LMO7 (LIM domain 7) in Canis lupus

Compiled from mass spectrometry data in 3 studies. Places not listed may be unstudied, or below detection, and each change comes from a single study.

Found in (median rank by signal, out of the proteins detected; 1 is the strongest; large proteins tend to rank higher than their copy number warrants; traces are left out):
  endothelial colony-forming cells: rank 2100 of 7200 (1 study)

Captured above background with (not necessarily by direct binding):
  streptavidin pull-downs of biotinylated proteins from MDCK T23 cells; BirA*-Afadin fusions vs BirA* alone: quantified only in Afadin BioID (n=2)
  anti-GFP pull-downs from MDCK-C7 cells expressing tagged human claudins or GFP; claudin 1 pull-down vs GFP alone: 2.5× (n=4)
  anti-GFP pull-downs from MDCK-C7 cells expressing tagged human claudins or GFP; claudin 5 pull-down vs GFP alone: 5.1× (n=4)